## Tc00.1047053510039.40 (Nitrilase, putative), Trypanosoma cruzi

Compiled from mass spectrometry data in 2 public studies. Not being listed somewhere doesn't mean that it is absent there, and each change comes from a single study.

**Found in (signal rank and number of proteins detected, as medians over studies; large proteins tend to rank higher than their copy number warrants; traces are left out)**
• epimastigotes: #1200 of 7500 (1 study)
• cultured cells: #950 of 1900 (1 study)
• trypomastigotes: #1900 of 3400 (1 study)
• amastigotes: #3000 of 4700 (1 study)